Chlamydomonas reinhardtii CHLRE_12g546050v5 – 1-deoxy-D-xylulose-5-phosphate reductoisomerase

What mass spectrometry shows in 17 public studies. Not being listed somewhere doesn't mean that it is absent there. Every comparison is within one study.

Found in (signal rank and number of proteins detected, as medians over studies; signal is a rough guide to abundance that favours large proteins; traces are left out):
cultured cells	no. 570 of 2700 (16 studies, middle half 370 to 700)

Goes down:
Chlamydomonas reinhardtii CC-4349 cells grown photoautotrophically | very low CO2 (24 h) vs high CO2, in wild type | 2.3x (n=6)
Chlamydomonas reinhardtii CC-4349 cells grown photoautotrophically | very low CO2 (24 h) vs high CO2, in CP12 deletion mutant | 1.7x (n=6)

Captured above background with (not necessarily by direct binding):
anti-HA pull-downs of plastid ribosomes (uL5c-HA) from Chlamydomonas reinhardtii CC-1690 cells vs anti-HA pull-downs from Chlamydomonas reinhardtii CC-1690 cells without HA-tagged protein | uL5c-HA pull-down vs untagged control, both at 25 °C | 17x (n=3)
anti-HA pull-downs of plastid ribosomes (uL5c-HA) from Chlamydomonas reinhardtii CC-1690 cells vs anti-HA pull-downs from Chlamydomonas reinhardtii CC-1690 cells without HA-tagged protein | uL5c-HA pull-down vs untagged control, both after 15 min at 40 °C | 16x (n=3)
anti-HA pull-downs of plastid ribosomes (uL5c-HA) from Chlamydomonas reinhardtii CC-1690 cells vs anti-HA pull-downs from Chlamydomonas reinhardtii CC-1690 cells without HA-tagged protein | uL5c-HA pull-down vs untagged control, both after 180 min at 40 °C | 38x (n=3)